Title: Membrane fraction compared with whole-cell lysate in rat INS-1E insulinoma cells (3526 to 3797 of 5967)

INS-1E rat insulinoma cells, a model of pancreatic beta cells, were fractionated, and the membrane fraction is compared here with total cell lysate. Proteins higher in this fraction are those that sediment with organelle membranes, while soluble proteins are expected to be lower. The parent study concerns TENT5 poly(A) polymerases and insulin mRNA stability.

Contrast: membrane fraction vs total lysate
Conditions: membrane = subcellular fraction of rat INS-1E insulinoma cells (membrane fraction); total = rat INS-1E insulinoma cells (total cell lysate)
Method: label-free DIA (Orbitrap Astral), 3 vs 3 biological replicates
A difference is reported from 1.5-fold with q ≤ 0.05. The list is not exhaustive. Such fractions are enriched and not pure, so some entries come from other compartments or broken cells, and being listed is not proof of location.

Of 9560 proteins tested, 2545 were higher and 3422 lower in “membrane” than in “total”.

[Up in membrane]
C4a (Complement C4B): 1.8-fold, 3/3 agree, q=0.0003; Inhbb (Inhibin beta B chain): 1.8-fold, 3/3 agree, q=0.005; Tmem200a (Transmembrane protein 200A): 1.8-fold, 3/3 agree, q=0.007; Snx27 (Sorting nexin-27): 1.8-fold, 3/3 agree, q=5e-05; Kcnh2 (Voltage-gated inwardly rectifying potassium channel KCNH2): 1.8-fold, 3/3 agree, q=0.0006; Med13l (Mediator of RNA polymerase II transcription subunit 13): 1.8-fold, 3/3 agree, q=0.0005; Coq4 (Ubiquinone biosynthesis protein COQ4 homolog, mitochondrial): 1.8-fold, 3/3 agree, q=0.0002; Kif18b (Kinesin-like protein KIF18B): 1.8-fold, 3/3 agree, q=5e-05; Ptbp2 (Polypyrimidine tract-binding protein 2): 1.8-fold, 3/3 agree, q=3e-05; Clptm1l (Lipid scramblase CLPTM1L): 1.8-fold, 3/3 agree, q=0.0005; Coq10a (Coenzyme Q-binding protein COQ10 homolog B, mitochondrial): 1.8-fold, 3/3 agree, q=0.0008; Nr2f1 (Nuclear receptor subfamily 2, group F, member 1): 1.8-fold, 3/3 agree, q=0.02; Fut8 (Alpha-(1,6)-fucosyltransferase): 1.8-fold, 3/3 agree, q=0.002; Med6 (Mediator of RNA polymerase II transcription subunit 6): 1.8-fold, 3/3 agree, q=0.0003; Hcfc2 (Host cell factor 2): 1.8-fold, 3/3 agree, q=5e-05; Copb2 (Coatomer subunit beta'): 1.8-fold, 3/3 agree, q=0.0002; Ddx47 (RNA helicase): 1.8-fold, 3/3 agree, q=3e-05; Poglut3 (Protein O-glucosyltransferase 3): 1.8-fold, 3/3 agree, q=7e-05; Tmem126b (Complex I assembly factor TMEM126B, mitochondrial): 1.8-fold, 3/3 agree, q=0.003; Bbx (BBX high mobility group box domain containing): 1.8-fold, 3/3 agree, q=0.0004; Xylt2 (Xylosyltransferase 2): 1.8-fold, 3/3 agree, q=0.001; Camk2g (calcium/calmodulin-dependent protein kinase): 1.8-fold, 3/3 agree, q=0.0005; Srp54 (Signal recognition particle subunit SRP54): 1.8-fold, 3/3 agree, q=0.0003; Fosl2 (Fos-related antigen 2): 1.8-fold, 3/3 agree, q=0.04; Sco2 (Thymidine phosphorylase): 1.8-fold, 3/3 agree, q=0.001; Galnt18 (Polypeptide N-acetylgalactosaminyltransferase): 1.8-fold, 3/3 agree, q=0.0006; Naga (Alpha-N-acetylgalactosaminidase): 1.8-fold, 3/3 agree, q=0.002; Gk5 (Glycerol kinase 5): 1.8-fold, 3/3 agree, q=0.01.
Tmem101 (Transmembrane protein 101): 1.8-fold, 3/3 agree, q=0.0003; Slc25a11 (Mitochondrial 2-oxoglutarate/malate carrier protein): 1.8-fold, 3/3 agree, q=0.001; Gpr39 (G protein-coupled receptor 39): 1.8-fold, 3/3 agree, q=0.0002; Spock3 (SPARC/osteonectin, cwcv and kazal like domains proteoglycan 3): 1.8-fold, 3/3 agree, q=0.0008; Armcx1 (Armadillo repeat-containing X-linked protein 1): 1.8-fold, 3/3 agree, q=7e-05; Kcna4 (Potassium voltage-gated channel subfamily A member 4): 1.8-fold, 3/3 agree, q=0.002; Med1 (Mediator of RNA polymerase II transcription subunit 1): 1.8-fold, 3/3 agree, q=6e-05; Wdr27 (PHD finger protein 10): 1.8-fold, 3/3 agree, q=0.04; Lrrc24 (Leucine rich repeat containing 24): 1.8-fold, 3/3 agree, q=0.005; Slc4a2 (Anion exchange protein): 1.8-fold, 3/3 agree, q=7e-05; Acvr1b (Activin receptor type-1B): 1.8-fold, 3/3 agree, q=0.003; Lman2l (Lectin, mannose-binding 2-like): 1.8-fold, 3/3 agree, q=0.0002; Usp30 (Ubiquitin carboxyl-terminal hydrolase 30): 1.8-fold, 3/3 agree, q=7e-05; Ubn2 (Ubinuclein-2): 1.8-fold, 3/3 agree, q=0.0004; Rfng (Beta-1,3-N-acetylglucosaminyltransferase): 1.8-fold, 3/3 agree, q=0.0006; Acbd5 (Acyl-CoA-binding domain-containing protein 5): 1.8-fold, 3/3 agree, q=6e-05; Slc35e2b (Solute carrier family 35, member E2B): 1.8-fold, 3/3 agree, q=0.007; Aph1a (Gamma-secretase subunit APH-1): 1.8-fold, 3/3 agree, q=0.0009; Nr2c2 (Nuclear receptor subfamily 2, group C, member 2): 1.8-fold, 3/3 agree, q=0.0001; Gdap1 (Ganglioside-induced differentiation-associated protein 1): 1.8-fold, 3/3 agree, q=5e-05; Gpr137b (G protein-coupled receptor 137B): 1.8-fold, 3/3 agree, q=0.001; Sppl2b (Signal peptide peptidase-like 2B): 1.8-fold, 3/3 agree, q=0.004; Tor3a (Torsin-3A): 1.8-fold, 3/3 agree, q=0.004; Arel1 (Apoptosis-resistant E3 ubiquitin protein ligase 1): 1.8-fold, 3/3 agree, q=0.0002; Mllt3 (MLLT3, super elongation complex subunit): 1.8-fold, 3/3 agree, q=0.0003; Washc5 (WASH complex subunit 5): 1.8-fold, 3/3 agree, q=6e-05; Gtf3c3 (General transcription factor IIIC subunit 3): 1.8-fold, 3/3 agree, q=4e-05; Kcnh6 (Voltage-gated inwardly rectifying potassium channel KCNH6): 1.8-fold, 3/3 agree, q=0.0002.
B4galt1 (Beta-1,4-galactosyltransferase): 1.8-fold, 3/3 agree, q=0.0003; Agps (Alkylglycerone-phosphate synthase): 1.8-fold, 3/3 agree, q=0.0001; Timmdc1 (Complex I assembly factor TIMMDC1, mitochondrial): 1.8-fold, 3/3 agree, q=0.001; Ubxn8 (UBX domain protein 8): 1.8-fold, 3/3 agree, q=0.006; Emc4 (ER membrane protein complex subunit 4): 1.8-fold, 3/3 agree, q=8e-05; Scfd1 (Sec1 family domain-containing protein 1): 1.8-fold, 3/3 agree, q=0.0001; Nme6 (Nucleoside diphosphate kinase 6): 1.8-fold, 3/3 agree, q=0.005; Pex14 (Peroxisomal membrane protein PEX14): 1.8-fold, 3/3 agree, q=0.003; Clcn5 (H(+)/Cl(-) exchange transporter 5): 1.8-fold, 3/3 agree, q=0.0001; Atp7b (P-type Cu(+) transporter): 1.8-fold, 3/3 agree, q=0.03; Phb2 (Prohibitin-2): 1.8-fold, 3/3 agree, q=0.006; Zfp717 (Zinc finger protein 717): 1.8-fold, 3/3 agree, q=0.009; Sdhd (Succinate dehydrogenase [ubiquinone] cytochrome b small subunit, mitochondrial): 1.8-fold, 3/3 agree, q=0.003; Mrpl58 (Large ribosomal subunit protein mL62): 1.8-fold, 3/3 agree, q=0.0003; Mrpl42 (Large ribosomal subunit protein mL42): 1.8-fold, 3/3 agree, q=0.0003; Abhd12 (Lysophosphatidylserine lipase ABHD12): 1.8-fold, 3/3 agree, q=9e-05; Abhd17b (Alpha/beta hydrolase domain-containing protein 17B): 1.8-fold, 3/3 agree, q=9e-05; Eif2a (Eukaryotic translation initiation factor 2A): 1.8-fold, 3/3 agree, q=0.0003; Tvp23b (Golgi apparatus membrane protein TVP23 homolog): 1.8-fold, 3/3 agree, q=8e-05; Rara (Retinoic acid receptor, alpha): 1.8-fold, 3/3 agree, q=0.001; Zhx1 (Zinc fingers and homeoboxes protein 1): 1.8-fold, 3/3 agree, q=0.0001; Trim3 (RING-type E3 ubiquitin transferase): 1.8-fold, 3/3 agree, q=9e-05; Sap130 (Sin3A associated protein 130): 1.8-fold, 3/3 agree, q=0.0001; Mnt (Max-binding protein MNT): 1.8-fold, 3/3 agree, q=0.002; Slc2a1 (Solute carrier family 2, facilitated glucose transporter member 1): 1.8-fold, 3/3 agree, q=0.001; Slc52a2 (Solute carrier family 52, riboflavin transporter, member 2): 1.8-fold, 3/3 agree, q=0.0004; Rab5if (RAB5 interacting factor): 1.8-fold, 3/3 agree, q=0.005; C2cd2l (C2CD2-like): 1.8-fold, 3/3 agree, q=0.0003.
Ptgr3 (15-oxoprostaglandin 13-reductase): 1.8-fold, 3/3 agree, q=0.001; Slc6a8 (Sodium- and chloride-dependent creatine transporter 1): 1.8-fold, 3/3 agree, q=0.0005; Cebpb (CCAAT/enhancer-binding protein beta): 1.8-fold, 3/3 agree, q=0.001; Dhrs4 (Dehydrogenase/reductase SDR family member 4): 1.8-fold, 3/3 agree, q=7e-05; Grin1 (Glutamate receptor ionotropic, NMDA 1): 1.8-fold, 3/3 agree, q=0.0008; Ids (Iduronate 2-sulfatase): 1.8-fold, 3/3 agree, q=0.0007; Faah (Fatty-acid amide hydrolase 1): 1.8-fold, 3/3 agree, q=0.0008; Asphd2 (Aspartate beta-hydroxylase domain-containing protein 2): 1.8-fold, 3/3 agree, q=0.002; Clasp1 (Cytoplasmic linker associated protein 1): 1.8-fold, 3/3 agree, q=0.0002; Mrpl18 (Large ribosomal subunit protein uL18m): 1.8-fold, 3/3 agree, q=0.0002; Mfsd3 (Major facilitator superfamily domain-containing protein 3): 1.8-fold, 3/3 agree, q=0.002; Arid4b (AT-rich interaction domain 4B): 1.8-fold, 3/3 agree, q=4e-05; Mrps12 (Small ribosomal subunit protein uS12m): 1.8-fold, 3/3 agree, q=4e-05; Smc3 (Structural maintenance of chromosomes protein): 1.8-fold, 3/3 agree, q=0.0002; Ybey (Endoribonuclease YbeY): 1.8-fold, 3/3 agree, q=0.0001; Emg1 (18S rRNA (pseudouridine(1248)-N1)-methyltransferase): 1.8-fold, 3/3 agree, q=5e-05; Ptrh2 (peptidyl-tRNA hydrolase): 1.8-fold, 3/3 agree, q=0.0003; Nacad (NAC alpha domain containing): 1.8-fold, 3/3 agree, q=0.001; Gls (Glutaminase kidney isoform, mitochondrial): 1.8-fold, 3/3 agree, q=0.0005; Slc50a1 (Sugar transporter SWEET1): 1.8-fold, 3/3 agree, q=0.003; Slc32a1 (Vesicular inhibitory amino acid transporter): 1.8-fold, 3/3 agree, q=0.003; Cbx8 (Chromobox 8): 1.8-fold, 3/3 agree, q=0.0003; Colgalt1 (procollagen galactosyltransferase): 1.8-fold, 3/3 agree, q=0.0001; Trpv1 (Transient receptor potential cation channel subfamily V member 1): 1.8-fold, 3/3 agree, q=0.001; Tmub2 (Transmembrane and ubiquitin-like domain-containing protein 2): 1.8-fold, 3/3 agree, q=0.0003; Mfsd10 (Major facilitator superfamily domain-containing protein 10): 1.8-fold, 3/3 agree, q=0.0003; Ntrk1 (High affinity nerve growth factor receptor): 1.8-fold, 3/3 agree, q=0.0001; Unc5c (Netrin receptor UNC5C): 1.8-fold, 3/3 agree, q=0.0009.
Trim59 (Tripartite motif-containing protein 59): 1.8-fold, 3/3 agree, q=0.0004; Slc16a14 (Monocarboxylate transporter 14): 1.8-fold, 3/3 agree, q=0.003; Vamp7 (Vesicle-associated membrane protein 7): 1.8-fold, 3/3 agree, q=0.0001; P2rx4 (P2X purinoceptor 4): 1.8-fold, 3/3 agree, q=0.0003; Mtfp1 (Mitochondrial fission process protein 1): 1.8-fold, 3/3 agree, q=0.002; Samd1 (Sterile alpha motif domain containing 1): 1.7-fold, 3/3 agree, q=0.0002; Mrpl38 (Large ribosomal subunit protein mL38): 1.7-fold, 3/3 agree, q=0.0001; Slc49a4 (Solute carrier family 49 member 4): 1.7-fold, 3/3 agree, q=0.004; Cxxc4 (CXXC-type zinc finger protein 4): 1.7-fold, 3/3 agree, q=0.02; Dock6 (Dedicator of cytokinesis 6): 1.7-fold, 3/3 agree, q=5e-05; Nsg1 (Neuronal vesicle trafficking-associated protein 1): 1.7-fold, 3/3 agree, q=0.01; Pex11g (Peroxisomal biogenesis factor 11 gamma): 1.7-fold, 3/3 agree, q=0.02; Comtd1 (Catechol-O-methyltransferase domain containing 1): 1.7-fold, 3/3 agree, q=0.0005; Tmco1 (Calcium load-activated calcium channel): 1.7-fold, 3/3 agree, q=0.0003; Dars2 (Aspartate--tRNA ligase, mitochondrial): 1.7-fold, 3/3 agree, q=0.0001; Ergic3 (Endoplasmic reticulum-Golgi intermediate compartment protein): 1.7-fold, 3/3 agree, q=6e-05; Rhobtb3 (Rho-related BTB domain-containing protein 3): 1.7-fold, 3/3 agree, q=0.004; Ano6 (Anoctamin): 1.7-fold, 3/3 agree, q=0.0001; Rras (Ras-related protein R-Ras): 1.7-fold, 3/3 agree, q=0.0008; Srp68 (Signal recognition particle subunit SRP68): 1.7-fold, 3/3 agree, q=0.0004; Med16 (Mediator of RNA polymerase II transcription subunit 16): 1.7-fold, 3/3 agree, q=6e-05; Gnaq (Guanine nucleotide-binding protein subunit alpha): 1.7-fold, 3/3 agree, q=9e-05; Zfp598 (RING-type E3 ubiquitin transferase): 1.7-fold, 3/3 agree, q=0.0005; RT1-CE16 (RT1 class I, locus CE16): 1.7-fold, 3/3 agree, q=0.0003.

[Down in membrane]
Ro60 (Ro60, Y RNA binding protein): 3.8-fold, 3/3 agree, q=7e-07; Sun1 (Sad1 and UNC84 domain containing 1): 3.8-fold, 3/3 agree, q=6e-07; Bzw1 (eIF5-mimic protein 2): 3.8-fold, 3/3 agree, q=9e-07; Q66H33 (Uncharacterized protein C3orf38 homolog): 3.8-fold, 3/3 agree, q=0.0002; Actr10 (Actin related protein 10): 3.8-fold, 3/3 agree, q=4e-06; Nktr (peptidylprolyl isomerase): 3.8-fold, 3/3 agree, q=0.001; Smyd3 (Histone-lysine N-methyltransferase SMYD3): 3.8-fold, 3/3 agree, q=0.001; Ppp1r9b (Neurabin-2): 3.8-fold, 3/3 agree, q=7e-06; Ddi2 (DNA damage inducible 1 homolog 2): 3.8-fold, 3/3 agree, q=3e-06; Rnf216 (Ring finger protein 216): 3.8-fold, 3/3 agree, q=8e-06.
Aimp2 (Aminoacyl tRNA synthase complex-interacting multifunctional protein 2): 3.8-fold, 3/3 agree, q=5e-07; Arl6ip6 (ADP-ribosylation factor-like protein 6-interacting protein 6): 3.8-fold, 3/3 agree, q=0.0002; Git1 (ARF GTPase-activating protein GIT1): 3.8-fold, 3/3 agree, q=5e-07; Ppp2r2c (Serine/threonine-protein phosphatase 2A 55 kDa regulatory subunit B gamma isoform): 3.8-fold, 3/3 agree, q=1e-05; Dctn2 (Dynactin subunit 2): 3.8-fold, 3/3 agree, q=0.009; Tbc1d24 (TBC1 domain family member 24): 3.8-fold, 3/3 agree, q=5e-06; Rars1 (Arginine--tRNA ligase, cytoplasmic): 3.8-fold, 3/3 agree, q=2e-06; Cox5b (Cytochrome c oxidase subunit 5B, mitochondrial): 3.8-fold, 3/3 agree, q=0.0002; Stk25 (non-specific serine/threonine protein kinase): 3.8-fold, 3/3 agree, q=2e-05; Znf672 (Zinc finger protein 672): 3.8-fold, 3/3 agree, q=5e-05.
Tnpo3 (Transportin 3): 3.8-fold, 3/3 agree, q=1e-06; Cep192 (SEH1-like nucleoporin): 3.8-fold, 2/2 agree, q=0.001; Faf1 (Fas associated factor 1): 3.8-fold, 3/3 agree, q=2e-06; Lsm6 (U6 snRNA-associated Sm-like protein LSm6): 3.8-fold, 3/3 agree, q=2e-05; Amz2 (Archaemetzincin-2): 3.8-fold, 3/3 agree, q=2e-06; Wdr47 (WD repeat domain 47): 3.8-fold, 3/3 agree, q=2e-06; Smad2 (Mothers against decapentaplegic homolog 2): 3.8-fold, 3/3 agree, q=7e-07; Ppig (Peptidyl-prolyl cis-trans isomerase G): 3.8-fold, 3/3 agree, q=4e-06; Rida (2-iminobutanoate/2-iminopropanoate deaminase): 3.8-fold, 3/3 agree, q=0.0005; Fyb1 (FYN-binding protein 1): 3.7-fold, 3/3 agree, q=1e-05.
Elob (Elongin-B): 3.7-fold, 3/3 agree, q=0.001; Poli (DNA polymerase iota): 3.7-fold, 2/2 agree, q=0.002; Cmip (C-Maf-inducing protein): 3.7-fold, 3/3 agree, q=5e-05; Dr1 (Protein Dr1): 3.7-fold, 3/3 agree, q=0.004; C1h15orf40 (Similar to human chromosome 15 open reading frame 40, pseudogene 2): 3.7-fold, 3/3 agree, q=2e-05; Bud31 (Protein BUD31 homolog): 3.7-fold, 3/3 agree, q=3e-06; Rasal1 (RAS protein activator like 1): 3.7-fold, 2/2 agree, q=0.001; Tubb4b (Tubulin beta chain): 3.7-fold, 3/3 agree, q=2e-05; Sh3pxd2a (SH3 and PX domains 2A): 3.7-fold, 3/3 agree, q=0.0001; Ddx25 (RNA helicase): 3.7-fold, 3/3 agree, q=2e-06.
Stk11 (Serine/threonine-protein kinase STK11): 3.7-fold, 3/3 agree, q=8e-06; Akap8l (A-kinase anchoring protein 8 like): 3.7-fold, 3/3 agree, q=2e-06; Mtss2 (MTSS I-BAR domain containing 2): 3.7-fold, 3/3 agree, q=0.0005; Fam114a2 (Family with sequence similarity 114, member A2): 3.7-fold, 3/3 agree, q=0.004; Phactr2 (Phosphatase and actin regulator): 3.7-fold, 2/2 agree, q=0.0002; Smad4 (Mothers against decapentaplegic homolog 4): 3.7-fold, 3/3 agree, q=2e-06; Elp4 (Elongator complex protein 4): 3.7-fold, 3/3 agree, q=1e-05; Dynlrb1 (Dynein light chain roadblock-type 1): 3.7-fold, 3/3 agree, q=7e-05; Sh3kbp1 (SH3 domain-containing kinase-binding protein 1): 3.7-fold, 3/3 agree, q=2e-06; Mex3d (Mex-3 RNA binding family member D): 3.7-fold, 3/3 agree, q=8e-05.
Haus5 (HAUS augmin-like complex, subunit 5): 3.7-fold, 3/3 agree, q=4e-05; Ppp2r5c (Serine/threonine-protein phosphatase 2A 56 kDa regulatory subunit): 3.7-fold, 3/3 agree, q=4e-06; Bcl2l14 (Apoptosis facilitator Bcl-2-like protein 14): 3.7-fold, 3/3 agree, q=0.001; Rangap1 (Ran GTPase-activating protein 1): 3.7-fold, 3/3 agree, q=6e-05; Lactb2 (Endoribonuclease LACTB2): 3.7-fold, 3/3 agree, q=0.0004; Mars1 (Methionine--tRNA ligase, cytoplasmic): 3.7-fold, 3/3 agree, q=2e-06; Snupn (Snurportin-1): 3.7-fold, 2/2 agree, q=0.007; Tubb5 (Tubulin beta-5 chain): 3.6-fold, 3/3 agree, q=0.0003; Cwc27 (Spliceosome-associated protein CWC27 homolog): 3.6-fold, 3/3 agree, q=2e-05; Blnk (B-cell linker protein): 3.6-fold, 2/2 agree, q=0.002.
Adap1 (ArfGAP with dual PH domains 1): 3.6-fold, 3/3 agree, q=1e-06; Fbxo2 (F-box protein 2): 3.6-fold, 3/3 agree, q=0.0003; Kif12 (Kinesin-like protein): 3.6-fold, 3/3 agree, q=2e-05; Eloc (Elongin-C): 3.6-fold, 3/3 agree, q=0.0007; Synpo2 (Synaptopodin-2): 3.6-fold, 3/3 agree, q=5e-06; Gprasp2 (G protein-coupled receptor associated sorting protein 2): 3.6-fold, 3/3 agree, q=1e-05; Ablim2 (Actin binding LIM protein family, member 2): 3.6-fold, 3/3 agree, q=6e-06; Rbm6 (RNA binding motif protein 6): 3.6-fold, 3/3 agree, q=2e-05; Sorbs2 (Sorbin and SH3 domain containing 2): 3.6-fold, 3/3 agree, q=8e-07; Mlf2 (Myeloid leukemia factor 2): 3.6-fold, 3/3 agree, q=5e-05.
Txnl4a (N-terminal amino-acid N(alpha)-acetyltransferase NatA): 3.6-fold, 3/3 agree, q=2e-05; Pak4 (non-specific serine/threonine protein kinase): 3.6-fold, 3/3 agree, q=7e-06; Dcaf15 (DDB1 and CUL4 associated factor 15): 3.6-fold, 3/3 agree, q=0.001; Znf22 (Zinc finger protein 22): 3.6-fold, 3/3 agree, q=5e-06; Hps1 (HPS1, biogenesis of lysosomal organelles complex 3 subunit 1): 3.6-fold, 3/3 agree, q=0.001; Dennd5a (DENN domain-containing protein 5A): 3.6-fold, 3/3 agree, q=1e-06; Exoc8 (Exocyst complex component 8): 3.6-fold, 3/3 agree, q=4e-06; Zfp511 (Zinc finger protein 511): 3.6-fold, 3/3 agree, q=2e-05; Actr1a (Actin related protein 1A): 3.6-fold, 3/3 agree, q=1e-06; Zc3hc1 (Zc3hc1 protein): 3.6-fold, 3/3 agree, q=2e-06.
Isg20 (Interferon stimulated exonuclease gene 20): 3.6-fold, 3/3 agree, q=6e-05; Synrg (Synergin gamma): 3.6-fold, 3/3 agree, q=2e-05; Elmo2 (Engulfment and cell motility 2): 3.6-fold, 3/3 agree, q=5e-06; Myl6bl1 (Myosin light chain 6B like 1): 3.6-fold, 3/3 agree, q=5e-05; Actbl2 (Actin, beta-like 2): 3.6-fold, 3/3 agree, q=5e-06; Kars1 (Lysine--tRNA ligase): 3.6-fold, 3/3 agree, q=1e-06; Necap2 (Adaptin ear-binding coat-associated protein 2): 3.6-fold, 3/3 agree, q=5e-06; Katnbl1 (Katanin regulatory subunit B1 like 1): 3.6-fold, 3/3 agree, q=0.006; Ppp2r5a (Serine/threonine-protein phosphatase 2A 56 kDa regulatory subunit): 3.6-fold, 3/3 agree, q=3e-06; Samd10 (Sterile alpha motif domain containing 10): 3.6-fold, 2/2 agree, q=0.01.
Gsr (Glutathione reductase): 3.6-fold, 3/3 agree, q=3e-06; F8a1 (40-kDa huntingtin-associated protein): 3.6-fold, 3/3 agree, q=9e-05; Xpo7 (Exportin 7): 3.6-fold, 3/3 agree, q=3e-06; Tubb3 (Tubulin beta-3 chain): 3.6-fold, 3/3 agree, q=3e-05; Mib1 (E3 ubiquitin-protein ligase MIB1): 3.6-fold, 3/3 agree, q=3e-06; Shc1 (SHC-transforming protein 1): 3.5-fold, 3/3 agree, q=2e-05; Ubxn2a (UBX domain-containing protein 2A): 3.5-fold, 2/2 agree, q=0.0002; Tcea1 (Transcription elongation factor A protein 1): 3.5-fold, 3/3 agree, q=3e-05; Fam168a (Family with sequence similarity 168, member A): 3.5-fold, 3/3 agree, q=0.0002; Tra2a (Transformer 2 alpha): 3.5-fold, 3/3 agree, q=1e-05.
Ppp1r13b (Protein phosphatase 1, regulatory subunit 13B): 3.5-fold, 3/3 agree, q=2e-05; Grip1 (Glutamate receptor interacting protein 1): 3.5-fold, 3/3 agree, q=8e-06; Svil (Supervillin): 3.5-fold, 3/3 agree, q=9e-07; Dynlt1 (Dynein light chain Tctex-type 1): 3.5-fold, 3/3 agree, q=1e-05; Metap2 (Methionine aminopeptidase 2): 3.5-fold, 3/3 agree, q=0.0001; Prkx (Protein kinase cAMP-dependent X-linked catalytic subunit): 3.5-fold, 3/3 agree, q=0.0006; Smurf1 (HECT-type E3 ubiquitin transferase): 3.5-fold, 3/3 agree, q=7e-05; Wnk4 (Serine/threonine-protein kinase WNK4): 3.5-fold, 2/2 agree, q=0.002; Ap4b1 (AP complex subunit beta): 3.5-fold, 3/3 agree, q=5e-05; Ylpm1 (YLP motif-containing protein 1): 3.5-fold, 3/3 agree, q=3e-05.
Flot2 (Flotillin-2): 3.5-fold, 3/3 agree, q=8e-06; Dynlt3 (Dynein light chain Tctex-type 3): 3.5-fold, 3/3 agree, q=0.0006; Carnmt1 (Carnosine N-methyltransferase): 3.5-fold, 3/3 agree, q=6e-06; Ncoa5 (Nuclear receptor coactivator 5): 3.5-fold, 3/3 agree, q=2e-06; Srsf7 (Serine/arginine-rich splicing factor 7): 3.5-fold, 3/3 agree, q=5e-05; Cep78 (Centrosomal protein of 78 kDa): 3.5-fold, 3/3 agree, q=4e-05; Atad2 (ATPase family AAA domain-containing protein 2): 3.5-fold, 3/3 agree, q=0.0005; Wipi2 (WD repeat domain phosphoinositide-interacting protein 2): 3.5-fold, 3/3 agree, q=6e-05; Ndrg3 (Protein NDRG3-like): 3.5-fold, 3/3 agree, q=2e-05; Kiz (Centrosomal protein kizuna): 3.5-fold, 2/2 agree, q=0.005.
Iqsec3 (IQ motif and SEC7 domain-containing protein 3): 3.5-fold, 2/2 agree, q=0.006; Dtd1 (D-aminoacyl-tRNA deacylase): 3.5-fold, 3/3 agree, q=1e-05; Pdxdc1 (Pyridoxal-dependent decarboxylase domain-containing protein 1): 3.5-fold, 3/3 agree, q=1e-06; Ipp (Intracisternal A particle-promoted polypeptide): 3.5-fold, 3/3 agree, q=0.0001; Narf (Nuclear prelamin A recognition factor): 3.5-fold, 3/3 agree, q=0.001; Uba52 (Ubiquitin-ribosomal protein eL40 fusion protein): 3.5-fold, 3/3 agree, q=1e-05; Pot1 (Protection of telomeres protein 1): 3.5-fold, 3/3 agree, q=0.0006; Dlg4 (Disks large homolog 4): 3.4-fold, 3/3 agree, q=2e-05; Znrf2 (E3 ubiquitin-protein ligase ZNRF2): 3.4-fold, 3/3 agree, q=0.001; Myef2 (Myelin expression factor 2): 3.4-fold, 3/3 agree, q=5e-06.
Tuba4a (Tubulin alpha-4A chain): 3.4-fold, 3/3 agree, q=5e-05; Plaa (Phospholipase A-2-activating protein): 3.4-fold, 3/3 agree, q=5e-06; Pip4k2a (Phosphatidylinositol 5-phosphate 4-kinase type-2 alpha): 3.4-fold, 3/3 agree, q=4e-06; Hecw2 (HECT-type E3 ubiquitin transferase): 3.4-fold, 3/3 agree, q=0.0002; Pick1 (PRKCA-binding protein): 3.4-fold, 3/3 agree, q=2e-06; Dnajb6 (DnaJ homolog subfamily B member 6): 3.4-fold, 3/3 agree, q=5e-06.